Gallus gallus TOLLIP, Toll-interacting protein [Q5ZK05]

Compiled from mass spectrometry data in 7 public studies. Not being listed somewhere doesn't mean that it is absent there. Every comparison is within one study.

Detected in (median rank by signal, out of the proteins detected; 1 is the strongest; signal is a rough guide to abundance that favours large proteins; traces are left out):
- brain | #1600 of 6300 (1 study)
- DF-1 cells (Gallus gallus with Infectious bursal disease virus) | #1200 of 2900 (1 study)
- DF-1 cells | #1300 of 2800 (1 study)
- liver | #2500 of 5300 (1 study)
- midbrain | #2700 of 5800 (1 study)
- bursa of Fabricius (Gallus gallus with Reticuloendotheliosis virus) | #2700 of 5600 (1 study)
- chondrogenic micromass culture | #3300 of 5900 (1 study)

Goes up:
- chondrogenic micromass cultures from chicken embryonic limb bud chondroprogenitor cells | day 15 vs day 1 of chondrogenic culture | 3.2-fold (n=3)
- chondrogenic micromass cultures from chicken embryonic limb bud chondroprogenitor cells | day 6 vs day 1 of chondrogenic culture | 2.6-fold (n=3)

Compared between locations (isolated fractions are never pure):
- Gallus gallus embryo cells | migrasomes (collagen) vs cell body | 1.7-fold lower (n=3)
- Gallus gallus embryo cells | migrasomes (trypsin) vs cell body | 1.8-fold lower (n=2)